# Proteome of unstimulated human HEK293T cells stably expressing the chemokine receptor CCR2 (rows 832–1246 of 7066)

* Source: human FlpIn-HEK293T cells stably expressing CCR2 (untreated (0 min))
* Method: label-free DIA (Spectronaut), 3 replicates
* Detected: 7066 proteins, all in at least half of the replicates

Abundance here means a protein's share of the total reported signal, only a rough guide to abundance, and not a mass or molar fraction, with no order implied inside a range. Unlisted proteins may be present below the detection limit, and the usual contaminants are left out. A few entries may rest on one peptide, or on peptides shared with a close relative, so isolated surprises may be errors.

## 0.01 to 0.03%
* AASDHPPT (L-aminoadipate-semialdehyde dehydrogenase-phosphopantetheinyl transferase)
* ABCD3 (ATP-binding cassette sub-family D member 3)
* ABCE1 (ATP-binding cassette sub-family E member 1)
* ABCF1 (ATP-binding cassette sub-family F member 1)
* ABCF2 (ATP-binding cassette sub-family F member 2)
* ACAA2 (3-ketoacyl-CoA thiolase, mitochondrial)
* ACBD3 (Golgi resident protein GCP60)
* ACOT1 (Acyl-coenzyme A thioesterase 1)
* ADAR (Double-stranded RNA-specific adenosine deaminase)
* ADH5 (Alcohol dehydrogenase class-3)
* ADISSP (Adipose-secreted signaling protein)
* ADK (Adenosine kinase)
* ADSL (Adenylosuccinate lyase)
* AIMP1 (Aminoacyl tRNA synthase complex-interacting multifunctional protein 1)
* AIMP2 (Aminoacyl tRNA synthase complex-interacting multifunctional protein 2)
* AIP (AH receptor-interacting protein)
* AK1 (Adenylate kinase isoenzyme 1)
* ALDH1A2 (Retinal dehydrogenase 2)
* ALDH2 (Aldehyde dehydrogenase, mitochondrial)
* APMAP (Adipocyte plasma membrane-associated protein)
* ARCN1 (Coatomer subunit delta)
* ARPC3 (Actin-related protein 2/3 complex subunit 3)
* ARPC5 (Actin-related protein 2/3 complex subunit 5)
* ATP5MG (ATP synthase F(0) complex subunit g, mitochondrial)
* ATP6V1A (V-type proton ATPase catalytic subunit A)
* ATP6V1F (V-type proton ATPase subunit F)
* ATP6V1G1 (V-type proton ATPase subunit G 1)
* ATXN7L3B (Ataxin-7-like protein 3B)
* BAX (Apoptosis regulator BAX)
* BCCIP (BRCA2 and CDKN1A-interacting protein)
* BCLAF1 (Bcl-2-associated transcription factor 1)
* BID (BH3-interacting domain death agonist)
* BLVRA (Biliverdin reductase A)
* BOP1 (Ribosome biogenesis protein BOP1)
* BRIX1 (Ribosome biogenesis protein BRX1 homolog)
* BYSL (Bystin)
* BZW1 (eIF5-mimic protein 2)
* BZW2 (eIF5-mimic protein 1)
* CACYBP (Calcyclin-binding protein)
* CBX5 (Chromobox protein homolog 5)
* CCAR1 (Cell division cycle and apoptosis regulator protein 1)
* CCDC124 (Coiled-coil domain-containing protein 124)
* CD63 (CD63 antigen)
* CDK2 (Cyclin-dependent kinase 2)
* CDK4 (Cyclin-dependent kinase 4)
* CDV3 (Protein CDV3 homolog)
* CHCHD2 (Coiled-coil-helix-coiled-coil-helix domain-containing protein 2)
* CHCHD3 (MICOS complex subunit MIC19)
* CHLSN (Protein cholesin)
* CIAPIN1 (Anamorsin)
* CIRBP (Cold-inducible RNA-binding protein)
* CKAP4 (Cytoskeleton-associated protein 4)
* CKAP5 (Cytoskeleton-associated protein 5)
* CLINT1 (Clathrin interactor 1)
* CLUH (Clustered mitochondria protein homolog)
* CNBP (CCHC-type zinc finger nucleic acid binding protein)
* CNIH4 (Protein cornichon homolog 4)
* CNOT1 (CCR4-NOT transcription complex subunit 1)
* COLGALT1 (Procollagen galactosyltransferase 1)
* COPB2 (Coatomer subunit beta')
* COPG2 (Coatomer subunit gamma-2)
* COPS8 (COP9 signalosome complex subunit 8)
* COPZ1 (Coatomer subunit zeta-1)
* CPNE1 (Copine-1)
* CPNE3 (Copine-3)
* CPNE8 (Copine-8)
* CPOX (Oxygen-dependent coproporphyrinogen-III oxidase, mitochondrial)
* CPS1 (Carbamoyl-phosphate synthase [ammonia], mitochondrial)
* CPSF6 (Cleavage and polyadenylation specificity factor subunit 6)
* CPVL (Probable serine carboxypeptidase CPVL)
* CSDE1 (Cold shock domain-containing protein E1)
* CSK (Tyrosine-protein kinase CSK)
* CSTF2 (Cleavage stimulation factor subunit 2)
* CTNNBL1 (Beta-catenin-like protein 1)
* CTSB (Cathepsin B)
* CTSD (Cathepsin D)
* DARS2 (Aspartate--tRNA ligase, mitochondrial)
* DBN1 (Drebrin)
* DBNL (Drebrin-like protein)
* DCTN1 (Dynactin subunit 1)
* DDX27 (Probable ATP-dependent RNA helicase DDX27)
* DDX39A (ATP-dependent RNA helicase DDX39A)
* DDX42 (ATP-dependent RNA helicase DDX42)
* DERPC (Decreased expression in renal and prostate cancer protein)
* DHX30 (ATP-dependent RNA helicase DHX30)
* DIABLO (Diablo IAP-binding mitochondrial protein)
* DKC1 (H/ACA ribonucleoprotein complex subunit DKC1)
* DLAT (Dihydrolipoyllysine-residue acetyltransferase component of pyruvate dehydrogenase complex, mitochondrial)
* DNAH5 (Dynein axonemal heavy chain 5)
* DNAJA2 (DnaJ homolog subfamily A member 2)
* DNAJB1 (DnaJ homolog subfamily B member 1)
* DNAJB11 (DnaJ homolog subfamily B member 11)
* DNAJC7 (DnaJ homolog subfamily C member 7)
* DNAJC9 (DnaJ homolog subfamily C member 9)
* DPM1 (Dolichol-phosphate mannosyltransferase subunit 1)
* DPY30 (Protein dpy-30 homolog)
* DPYSL3 (Dihydropyrimidinase-related protein 3)
* DSTN (Destrin)
* DYNC1LI1 (Cytoplasmic dynein 1 light intermediate chain 1)
* ECI1 (Enoyl-CoA delta isomerase 1, mitochondrial)
* ECPAS (Proteasome adapter and scaffold protein ECM29)
* EDC4 (Enhancer of mRNA-decapping protein 4)
* EEF1E1 (Eukaryotic translation elongation factor 1 epsilon-1)
* EIF3I (Eukaryotic translation initiation factor 3 subunit I)
* EIF3M (Eukaryotic translation initiation factor 3 subunit M)
* EIF5B (Eukaryotic translation initiation factor 5B)
* ELAC2 (Zinc phosphodiesterase ELAC protein 2)
* EPHX1 (Epoxide hydrolase 1)
* ERH (Enhancer of rudimentary homolog)
* ESYT1 (Extended synaptotagmin-1)
* EXOSC6 (Exosome complex component MTR3)
* FAM98B (Protein FAM98B)
* FDFT1 (Squalene synthase)
* FHL1 (Four and a half LIM domains protein 1)
* FLOT1 (Flotillin-1)
* FLOT2 (Flotillin-2)
* FTSJ3 (pre-rRNA 2'-O-ribose RNA methyltransferase FTSJ3)
* FUBP3 (Far upstream element-binding protein 3)
* G6PD (Glucose-6-phosphate 1-dehydrogenase)
* GALK1 (Galactokinase)
* GAR1 (H/ACA ribonucleoprotein complex subunit 1)
* GATD3 (Glutamine amidotransferase-like class 1 domain-containing protein 3, mitochondrial)
* GFPT1 (Glutamine--fructose-6-phosphate aminotransferase [isomerizing] 1)
* GMFB (Glia maturation factor beta)
* GNAS (Guanine nucleotide-binding protein G(s) subunit alpha isoforms XLas)
* GNG12 (Guanine nucleotide-binding protein G(I)/G(S)/G(O) subunit gamma-12)
* GRSF1 (G-rich sequence factor 1)
* GSPT1 (Eukaryotic peptide chain release factor GTP-binding subunit ERF3A)
* GSS (Glutathione synthetase)
* GTPBP1 (GTP-binding protein 1)
* GTPBP4 (GTP-binding protein 4)
* H1-3 (Histone H1.3)
* HCFC1 (Host cell factor 1)
* HDAC1 (Histone deacetylase 1)
* HDDC2 (5'-deoxynucleotidase HDDC2)
* HEATR1 (HEAT repeat-containing protein 1)
* HEBP2 (Heme-binding protein 2)
* HEXA (Beta-hexosaminidase subunit alpha)
* HEXIM1 (Protein HEXIM1)
* HMGA1 (High mobility group protein HMG-I/HMG-Y)
* HP1BP3 (Heterochromatin protein 1-binding protein 3)
* HSPA14 (Heat shock 70 kDa protein 14)
* HSPA4L (Heat shock 70 kDa protein 4L)
* HSPBP1 (Hsp70-binding protein 1)
* IDE (Insulin-degrading enzyme)
* IDH1 (Isocitrate dehydrogenase [NADP] cytoplasmic)
* IDH2 (Isocitrate dehydrogenase [NADP], mitochondrial)
* IGF2BP3 (Insulin-like growth factor 2 mRNA-binding protein 3)
* IK (Protein Red)
* ISOC1 (Isochorismatase domain-containing protein 1)
* KATNAL2 (Katanin p60 ATPase-containing subunit A-like 2)
* KIF2A (Kinesin-like protein KIF2A)
* KPNA3 (Importin subunit alpha-4)
* LANCL1 (Glutathione S-transferase LANCL1)
* LAP3 (Cytosol aminopeptidase)
* LIG3 (DNA ligase 3)
* LONP1 (Lon protease homolog, mitochondrial)
* LSM14A (Protein LSM14 homolog A)
* LSM8 (U6 snRNA-associated Sm-like protein LSm8)
* LUC7L3 (Luc7-like protein 3)
* MANF (Mesencephalic astrocyte-derived neurotrophic factor)
* MAP1B (Microtubule-associated protein 1B)
* MAP1LC3B2/MAP1LC3B (Microtubule-associated protein 1 light chain 3 beta 2)
* MAP2K1 (Dual specificity mitogen-activated protein kinase kinase 1)
* MAP4 (Microtubule-associated protein 4)
* MAPK1IP1L (MAPK-interacting and spindle-stabilizing protein-like)
* MAPRE2 (Microtubule-associated protein RP/EB family member 2)
* MAPRE3 (Microtubule-associated protein RP/EB family member 3)
* MAT2B (Methionine adenosyltransferase 2 subunit beta)
* ME2 (NAD-dependent malic enzyme, mitochondrial)
* MOGS (Mannosyl-oligosaccharide glucosidase)
* MPST (3-mercaptopyruvate sulfurtransferase)
* MRPL17 (Large ribosomal subunit protein bL17m)
* MRPS23 (Small ribosomal subunit protein mS23)
* MRPS34 (Small ribosomal subunit protein mS34)
* MSH2 (DNA mismatch repair protein Msh2)
* MSH6 (DNA mismatch repair protein Msh6)
* MSN (Moesin)
* MTA1 (Metastasis-associated protein MTA1)
* MTDH (Protein LYRIC)
* MTREX (Exosome RNA helicase MTR4)
* MYO1C (Unconventional myosin-Ic)
* NAT10 (RNA cytidine acetyltransferase)
* NCAPH (Condensin complex subunit 2)
* NDRG1 (Protein NDRG1)
* NDUFA8 (NADH dehydrogenase [ubiquinone] 1 alpha subcomplex subunit 8)
* NDUFAB1 (Acyl carrier protein, mitochondrial)
* NDUFS3 (NADH dehydrogenase [ubiquinone] iron-sulfur protein 3, mitochondrial)
* NDUFS8 (NADH dehydrogenase [ubiquinone] iron-sulfur protein 8, mitochondrial)
* NDUFV2 (NADH dehydrogenase [ubiquinone] flavoprotein 2, mitochondrial)
* NENF (Neudesin)
* NHERF1 (Na(+)/H(+) exchange regulatory cofactor NHE-RF1)
* NNT (NAD(P) transhydrogenase, mitochondrial)
* NOB1 (RNA-binding protein NOB1)
* NOC2L (Nucleolar complex protein 2 homolog)
* NOP58 (Nucleolar protein 58)
* NRDC (Nardilysin)
* NSA2 (Ribosome biogenesis protein NSA2 homolog)
* NSDHL (Sterol-4-alpha-carboxylate 3-dehydrogenase, decarboxylating)
* NSF (Vesicle-fusing ATPase)
* NSFL1C (NSFL1 cofactor p47)
* NTMT1 (N-terminal Xaa-Pro-Lys N-methyltransferase 1)
* NTPCR (Cancer-related nucleoside-triphosphatase)
* NUDT19 (Acyl-coenzyme A diphosphatase NUDT19)
* NUP43 (Nucleoporin Nup43)
* NUP62 (Nuclear pore glycoprotein p62)
* NUP93 (Nuclear pore complex protein Nup93)
* OGA (Protein O-GlcNAcase)
* OSTC (Oligosaccharyltransferase complex subunit OSTC)
* OXCT1 (Succinyl-CoA:3-ketoacid coenzyme A transferase 1, mitochondrial)
* PACSIN2 (Protein kinase C and casein kinase substrate in neurons protein 2)
* PAIP1 (Polyadenylate-binding protein-interacting protein 1)
* PAK2 (Serine/threonine-protein kinase PAK 2)
* PCBP3 (Poly(rC)-binding protein 3)
* PCMT1 (Protein-L-isoaspartate(D-aspartate) O-methyltransferase)
* PDXK (Pyridoxal kinase)
* PELP1 (Proline-, glutamic acid- and leucine-rich protein 1)
* PES1 (Pescadillo homolog)
* PFKL (ATP-dependent 6-phosphofructokinase, liver type)
* PGM1 (Phosphoglucomutase-1)
* PGM2 (Phosphopentomutase)
* PLD3 (5'-3' exonuclease PLD3)
* PNPT1 (Polyribonucleotide nucleotidyltransferase 1, mitochondrial)
* POLR1C (DNA-directed RNA polymerases I and III subunit RPAC1)
* PPAT (Amidophosphoribosyltransferase)
* PPME1 (Protein phosphatase methylesterase 1)
* PPP1CA (Serine/threonine-protein phosphatase PP1-alpha catalytic subunit)
* PPP1CB (Serine/threonine-protein phosphatase PP1-beta catalytic subunit)
* PPP2R5D (Serine/threonine-protein phosphatase 2A 56 kDa regulatory subunit delta isoform)
* PQBP1 (Polyglutamine-binding protein 1)
* PRKAR1A (cAMP-dependent protein kinase type I-alpha regulatory subunit)
* PRPF40A (Pre-mRNA-processing factor 40 homolog A)
* PRPF6 (Pre-mRNA-processing factor 6)
* PRPSAP2 (Phosphoribosyl pyrophosphate synthase-associated protein 2)
* PSMA2 (Proteasome subunit alpha type-2)
* PSMA4 (Proteasome subunit alpha type-4)
* PSMB4 (Proteasome subunit beta type-4)
* PSMD13 (26S proteasome non-ATPase regulatory subunit 13)
* PSMD8 (26S proteasome non-ATPase regulatory subunit 8)
* PSMD9 (26S proteasome non-ATPase regulatory subunit 9)
* PSMG1 (Proteasome assembly chaperone 1)
* PTPA (Serine/threonine-protein phosphatase 2A activator)
* PTPN11 (Tyrosine-protein phosphatase non-receptor type 11)
* PUS1 (Pseudouridylate synthase 1 homolog)
* PYGL (Glycogen phosphorylase, liver form)
* RAB21 (Ras-related protein Rab-21)
* RAB2A (Ras-related protein Rab-2A)
* RAB5A (Ras-related protein Rab-5A)
* RABL6 (Rab-like protein 6)
* RAD50 (DNA repair protein RAD50)
* RAD51AP1 (RAD51-associated protein 1)
* RAVER1 (Ribonucleoprotein PTB-binding 1)
* RBBP7 (Histone-binding protein RBBP7)
* RBM12 (RNA-binding protein 12)
* RBM25 (RNA-binding protein 25)
* RBM42 (RNA-binding protein 42)
* RCN1 (Reticulocalbin-1)
* RCN2 (Reticulocalbin-2)
* RNASEH2A (Ribonuclease H2 subunit A)
* RNASEH2C (Ribonuclease H2 subunit C)
* RO60 (RNA-binding protein RO60)
* RPL7L1 (Ribosomal protein uL30-like)
* RPN2 (Dolichyl-diphosphooligosaccharide--protein glycosyltransferase subunit 2)
* RPRD1B (Regulation of nuclear pre-mRNA domain-containing protein 1B)
* RPS15 (Small ribosomal subunit protein uS19)
* RRM1 (Ribonucleoside-diphosphate reductase large subunit)
* RRM2 (Ribonucleoside-diphosphate reductase subunit M2)
* RRP12 (RRP12-like protein)
* RRP1B (Ribosomal RNA processing protein 1 homolog B)
* S100A10 (Protein S100-A10)
* SAR1B (Small COPII coat GTPase SAR1B)
* SARS2 (Serine--tRNA ligase, mitochondrial)
* SCAF8 (SR-related and CTD-associated factor 8)
* SCP2 (Sterol carrier protein 2)
* SCRN1 (Secernin-1)
* SDHA (Succinate dehydrogenase [ubiquinone] flavoprotein subunit, mitochondrial)
* SDHB (Succinate dehydrogenase [ubiquinone] iron-sulfur subunit, mitochondrial)
* SEC24C (Protein transport protein Sec24C)
* SEC61G (Protein transport protein Sec61 subunit gamma)
* SEC63 (Translocation protein SEC63 homolog)
* SEPHS1 (Selenide, water dikinase 1)
* SEPTIN2 (Septin-2)
* SEPTIN9 (Septin-9)
* SERPINB6 (Serpin B6)
* SH3GLB1 (Endophilin-B1)
* SLC25A1 (Tricarboxylate transport protein, mitochondrial)
* SLC25A13 (Electrogenic aspartate/glutamate antiporter SLC25A13, mitochondrial)
* SLC25A4 (ADP/ATP translocase 1)
* SLC3A2 (Amino acid transporter heavy chain SLC3A2)
* SMARCA5 (SWI/SNF-related matrix-associated actin-dependent regulator of chromatin subfamily A member 5)
* SMC2 (Structural maintenance of chromosomes protein 2)
* SMC3 (Structural maintenance of chromosomes protein 3)
* SMN1 (Survival motor neuron protein)
* SMS (Spermine synthase)
* SMU1 (WD40 repeat-containing protein SMU1)
* SNRPB2 (U2 small nuclear ribonucleoprotein B'')
* SNRPC (U1 small nuclear ribonucleoprotein C)
* SNX1 (Sorting nexin-1)
* SOD2 (Superoxide dismutase [Mn], mitochondrial)
* SON (Protein SON)
* SORD (Sorbitol dehydrogenase)
* SPART (Spartin)
* SPTAN1 (Spectrin alpha chain, non-erythrocytic 1)
* SPTBN1 (Spectrin beta chain, non-erythrocytic 1)
* SRI (Sorcin)
* SRP68 (Signal recognition particle subunit SRP68)
* SRRM1 (Serine/arginine repetitive matrix protein 1)
* SRSF5 (Serine/arginine-rich splicing factor 5)
* SSR4 (Translocon-associated protein subunit delta)
* STT3B (Dolichyl-diphosphooligosaccharide--protein glycosyltransferase subunit STT3B)
* STX7 (Syntaxin-7)
* SUCLG1 (Succinate--CoA ligase [ADP/GDP-forming] subunit alpha, mitochondrial)
* SYNE1 (Nesprin-1)
* TBCB (Tubulin-folding cofactor B)
* TBCE (Tubulin-specific chaperone E)
* TCEA1 (Transcription elongation factor A protein 1)
* TECR (Very-long-chain enoyl-CoA reductase)
* TES (Testin)
* THOC2 (THO complex subunit 2)
* TIMM44 (Mitochondrial import inner membrane translocase subunit TIM44)
* TIMM8A (Mitochondrial import inner membrane translocase subunit Tim8 A)
* TIMM8B (Mitochondrial import inner membrane translocase subunit Tim8 B)
* TM9SF2 (Transmembrane 9 superfamily member 2)
* TMED10 (Transmembrane emp24 domain-containing protein 10)
* TMEM33 (Transmembrane protein 33)
* TMX1 (Thioredoxin-related transmembrane protein 1)
* TOMM34 (Mitochondrial import receptor subunit TOM34)
* TOMM40 (Mitochondrial import receptor subunit TOM40 homolog)
* TPR (Nucleoprotein TPR)
* TRA2B (Transformer-2 protein homolog beta)
* TRAPPC3 (Trafficking protein particle complex subunit 3)
* TSN (Translin)
* TSR1 (Pre-rRNA-processing protein TSR1 homolog)
* TUBB3 (Tubulin beta-3 chain)
* TUBB8 (Tubulin beta-8 chain)
* TWF1 (Twinfilin-1)
* TXLNA (Alpha-taxilin)
* TXNDC12 (Thioredoxin domain-containing protein 12)
* TXNRD1 (Thioredoxin reductase 1, cytoplasmic)
* TYMS (Thymidylate synthase)
* UBE2A (Ubiquitin-conjugating enzyme E2 A)
* UBE2E3/UBE2E2 (Ubiquitin-conjugating enzyme E2 E3)
* UBE2S (Ubiquitin-conjugating enzyme E2 S)
* UBE2T (Ubiquitin-conjugating enzyme E2 T)
* UBE2V2 (Ubiquitin-conjugating enzyme E2 variant 2)
* UBQLN2 (Ubiquilin-2)
* UCHL3 (Ubiquitin carboxyl-terminal hydrolase isozyme L3)
* UPF1 (Regulator of nonsense transcripts 1)
* USO1 (General vesicular transport factor p115)
* USP10 (Ubiquitin carboxyl-terminal hydrolase 10)
* USP39 (Ubiquitin carboxyl-terminal hydrolase 39)
* UTS2 (Urotensin-2)
* VAMP3 (Vesicle-associated membrane protein 3)
* VAPB (Vesicle-associated membrane protein-associated protein B/C)
* VPS26A (Vacuolar protein sorting-associated protein 26A)
* VPS26B (Vacuolar protein sorting-associated protein 26B)
* VPS35 (Vacuolar protein sorting-associated protein 35)
* VPS4B (Vacuolar protein sorting-associated protein 4B)
* WDR36 (WD repeat-containing protein 36)
* WDR77 (Methylosome protein WDR77)
* XPO5 (Exportin-5)
* XPO7 (Exportin-7)
* XPOT (Exportin-T)
* YTHDF2 (YTH domain-containing family protein 2)
* YWHAG (14-3-3 protein gamma)
* YWHAH (14-3-3 protein eta)
* ZNF324/ZNF324B (Zinc finger protein 324A)

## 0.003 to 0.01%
* ACTL6A (Actin-like protein 6A)
* AP1B1 (AP-1 complex subunit beta-1)
* AP3B1 (AP-3 complex subunit beta-1)
* ARPP19 (cAMP-regulated phosphoprotein 19)
* CARS1 (Cysteine--tRNA ligase, cytoplasmic)
* CD2AP (CD2-associated protein)
* CEPT1 (Choline/ethanolaminephosphotransferase 1)
* DAZAP1 (DAZ-associated protein 1)
* DIS3 (Exosome complex exonuclease RRP44)
* DNAJA3 (DnaJ homolog subfamily A member 3, mitochondrial)
* EIF1AX (Eukaryotic translation initiation factor 1A, X-chromosomal)
* EIF2AK2 (Interferon-induced, double-stranded RNA-activated protein kinase)
* ENY2 (Transcription and mRNA export factor ENY2)
* EXOSC4 (Exosome complex component RRP41)
* FAM50A (Protein FAM50A)
* GGCT (Gamma-glutamylcyclotransferase)
* GNB2 (Guanine nucleotide-binding protein G(I)/G(S)/G(T) subunit beta-2)
* GSTP1 (Glutathione S-transferase P)
* HGS (Hepatocyte growth factor-regulated tyrosine kinase substrate)
* KLC2 (Kinesin light chain 2)
* KLHL20 (Kelch-like protein 20)
* LAMTOR5 (Ragulator complex protein LAMTOR5)
* LASP1 (LIM and SH3 domain protein 1)
* LGALS3 (Galectin-3)
* LMAN1 (Protein ERGIC-53)
* LRR1 (Leucine-rich repeat protein 1)
* MIEN1 (Migration and invasion enhancer 1)
* MTCH2 (Mitochondrial carrier homolog 2)
* NAA50 (N-alpha-acetyltransferase 50)
* PHF5A (PHD finger-like domain-containing protein 5A)
* PPIE (Peptidyl-prolyl cis-trans isomerase E)
* PPP5C (Serine/threonine-protein phosphatase 5)
* PRRC2C (Protein PRRC2C)
* PSMB3 (Proteasome subunit beta type-3)
* RAD23A (UV excision repair protein RAD23 homolog A)
* RFC2 (Replication factor C subunit 2)
* RGPD3 (RanBP2-like and GRIP domain-containing protein 3)
* RRS1 (Ribosome biogenesis regulatory protein homolog)
* SEC31A (Protein transport protein Sec31A)
* SMNDC1 (Survival of motor neuron-related-splicing factor 30)
* SRP72 (Signal recognition particle subunit SRP72)
* TPD52 (Tumor protein D52)
* U2SURP (U2 snRNP-associated SURP motif-containing protein)
* UFD1 (Ubiquitin recognition factor in ER-associated degradation protein 1)
* VPS4A (Vacuolar protein sorting-associated protein 4A)
* XRCC1 (DNA repair protein XRCC1)
* YKT6 (Synaptobrevin homolog YKT6)
* ZNF326 (DBIRD complex subunit ZNF326)